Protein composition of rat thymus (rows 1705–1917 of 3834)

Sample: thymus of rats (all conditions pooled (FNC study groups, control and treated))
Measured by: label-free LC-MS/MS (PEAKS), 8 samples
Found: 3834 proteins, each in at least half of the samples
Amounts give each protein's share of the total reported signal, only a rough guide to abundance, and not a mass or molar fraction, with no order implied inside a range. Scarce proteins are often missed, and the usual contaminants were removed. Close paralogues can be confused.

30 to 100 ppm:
Aak1
Aarsd1
Adgre5
Adipoq
Ak3
Ambp
Anapc1
Ankrd13a
Ap3m1
Arhgap4
Arih1
Asf1a
Atp2b1
Babam2
Bccip
Bckdhb
Bpgm
C1qbp
Cald1
Carmil2
Casp6
Cd1d
Cd3g
Cdc40
Cdk1
Cdkn1b
Cdkn2aip
Cpq
Csnk2a2
Cst3
Ctnna1
Ctnnb1
Ctnnbl1
Ctse
Cttn
Cul2
Cxxc1
Cyb5a
Czib
Dad1
Dbt
Ddx18
Diaph1
Dnajb11
Dock11
Eed
Eef1e1
Ehd1
Eif2ak2
Eif2b2
Eif3j
Eif4ebp2
Ephx1
Eps15
Exosc4
Exosc9
Ezh2
Faf1
Faf2
Fam49a
Fas
Fkbp8
Fxr1
Gabpb1
Galm
Gemin5
Gimap9
Gng10
Gns
Gpd2
Grwd1
Gstm2
Hdac3
Hdac7
Hdgfl2
Helb
Hexim1
Htatsf1
Ints7
Isyna1
Itih4
Itk
Lamtor5
Lancl2
Larp1
Letm1
Lig3
LOC100910130
Lpp
Lrba
Ly6c
Map1s
Mccc2
Mob4
Mpi
Mx1
Mydgf
Myo9b
Napg
Nat10
Ncoa5
Ndufa12
Ndufa2
Ndufs7
Nfu1
Nle1
Npm3
Nrbp1
Nt5dc2
Nubp2
Nudt2
Nudt21
Nudt3
Nup160
Nup62
Nup88
O35355 Guanine nucleotide-binding protein subunit gamma
Oxsr1
P20767 Ig lambda-2 chain C region
Pabpc4
Papola
Papss1
Pcbp3
Pcid2
Pea15
Pgrmc2
Pin4
Pitpnb
Pola1
Polr2e
Postn
Ppa2
Ppif
Ppih
Ppp4c
Prkaa1
Prpsap1
Psmf1
Ptp4a2
Ptpn2
Rab18
Rab27a
Rab5b
Rbbp5
Reep5
Retsat
RGD1308134
rGM2AP
Rorc
Rpp30
Rprd2
Rrm2
Scamp2
Scarb2
Sf3b4
Sirt2
Slc12a7
Slk
Smndc1
Snx17
Snx6
Srp72
Srsf11
Stat5b
Stk10
Stk38
Stx7
Suz12
Sypl1
Taf10
Tbc1d15
Tbcd
Tdrkh
Terf2ip
Tfrc
Thoc1
Thoc7
Tiprl
Tle3
Tmem14c
Tmx1
Tmx3
Tollip
Tomm22
Tomm40
Tp53bp1
Trip13
Trir
Ttc1
Tuba8
Tubg1
Txndc12
Uba3
Ube2z
Ufm1
Usp19
Vcam1
Vps13c
Vps36
Vta1
Wapl
Wbp2
Wdr12
Wdr76
Wipf1
Wtap
Ylpm1
Zc3hav1
Zcchc8
Zeb1
Zfr
Znf22
Znf384